Brix domain-containing protein C4F8.04 (SPAC4F8.04) in Schizosaccharomyces pombe [O14180]

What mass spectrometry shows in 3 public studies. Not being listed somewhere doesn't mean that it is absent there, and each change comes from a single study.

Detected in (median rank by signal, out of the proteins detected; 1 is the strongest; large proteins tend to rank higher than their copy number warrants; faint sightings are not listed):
* cultured cells; rank 1800 of 3600 (1 study)

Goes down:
* phosphate-free medium for 4 h vs before starvation [Schizosaccharomyces pombe whole-cell lysates]: 1.7×
* phosphate-free medium for 8 h vs before starvation [Schizosaccharomyces pombe whole-cell lysates]: 2.4×
* phosphate-free medium for 12 h vs before starvation [Schizosaccharomyces pombe whole-cell lysates]: 2.3×
* phosphate-free medium for 24 h vs before starvation [Schizosaccharomyces pombe whole-cell lysates]: 1.6×

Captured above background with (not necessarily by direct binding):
* Hap2-GFP pull-down vs untagged control [anti-GFP pull-downs from fission yeast cells]: quantified only in Hap2-GFP bait (n=3)